tcerg1b, Transcription elongation regulator 1 in Danio rerio [A0A8M3AU80]

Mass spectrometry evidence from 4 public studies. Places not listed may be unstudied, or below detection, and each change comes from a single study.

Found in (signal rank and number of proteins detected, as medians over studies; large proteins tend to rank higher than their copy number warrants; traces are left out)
- embryo — no. 2700 of 7700 (1 study)
- larva — no. 2500 of 6000 (1 study)
- liver — no. 2300 of 5200 (1 study)
- PAC2 cells — no. 2700 of 6400 (1 study)